## PTAC10 Protein PLASTID TRANSCRIPTIONALLY ACTIVE 10, Arabidopsis thaliana

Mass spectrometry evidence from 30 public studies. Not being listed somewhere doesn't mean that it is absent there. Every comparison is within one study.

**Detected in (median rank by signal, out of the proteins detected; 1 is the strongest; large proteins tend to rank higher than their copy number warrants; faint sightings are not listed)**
seedling	rank 1700 of 4900 (13 studies, middle half 1300 to 2200)
leaf	rank 1600 of 3100 (3 studies, 1400 to 1700)
whole plant	rank 2700 of 4800 (4 studies, 2000 to 3900)
shoot	rank 2600 of 4400 (5 studies, 1900 to 3100)

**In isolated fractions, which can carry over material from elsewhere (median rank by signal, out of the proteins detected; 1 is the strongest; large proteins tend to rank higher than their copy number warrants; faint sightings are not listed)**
inflorescence, nuclei-enriched extract	rank 380 of 3200 (1 study)
leaf nuclei, nuclear extract	rank 430 of 1600 (1 study)
leaf, cell wall	rank 610 of 2300 (1 study)

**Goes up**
imbibed (48 h) vs after-ripened seeds, monosomal fraction [seeds of Arabidopsis thaliana accession Col-0]: 5.3x (n=3)
clpc1 mutant vs wild type [seedlings of Arabidopsis thaliana Col-0]: 1.7x (n=3)
24 h white light vs 0 h (etiolated) [whole seedlings of Arabidopsis thaliana Col-0 grown 3 days in the dark]: 2.1x (n=3)
48 h white light vs 0 h (etiolated) [whole seedlings of Arabidopsis thaliana Col-0 grown 3 days in the dark]: 1.9x (n=3)
72 h white light vs 0 h (etiolated) [whole seedlings of Arabidopsis thaliana Col-0 grown 3 days in the dark]: 1.6x (n=3)

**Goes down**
Cvi-0 vs Col-0, imbibed seeds, monosomal fraction [seeds of Arabidopsis thaliana accession Cvi-0 vs seeds of Arabidopsis thaliana accession Col-0]: 6.2x (n=3)
Cvi-0 vs Col-0, imbibed seeds, polysomal fraction [seeds of Arabidopsis thaliana accession Cvi-0 vs seeds of Arabidopsis thaliana accession Col-0]: 7x (n=3)
lincomycin vs untreated, in Col-0 [6-day-old Arabidopsis thaliana Col-0 seedlings]: 2.3x (n=3)
carbon starvation vs control with carbon [Arabidopsis thaliana Col-0 plants]: 1.6x (n=4)
nitrogen starvation vs control with nitrogen [Arabidopsis thaliana Col-0 plants]: 3.7x (n=4)
carbon starvation vs control with carbon, in atg5 knockout [Arabidopsis thaliana plants]: 3.4x (n=4)
nitrogen starvation vs control with nitrogen, in atg5 knockout [Arabidopsis thaliana plants]: 6.4x (n=4); this study has 4 more such comparisons

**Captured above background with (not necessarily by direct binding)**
YFP-RH3 pull-down vs untransformed control, Pst DC3000 hrcC- inoculated [anti-GFP pull-downs from leaves of adult Arabidopsis thaliana plants inoculated with Pseudomonas syringae pv. tomato DC3000 hrcC-]: 5.7x (n=3)
YFP-RH3 pull-down vs untransformed control, Pst DC3000 (HopZ1a) inoculated [anti-GFP pull-downs from leaves of adult Arabidopsis thaliana plants inoculated with Pseudomonas syringae pv. tomato DC3000 (HopZ1a)]: 8.7x (n=3)
ERC1-TurboID pull-down vs TurboID alone [streptavidin pull-downs of biotinylated proteins from Arabidopsis thaliana seedlings expressing TurboID]: 5.2x (n=3)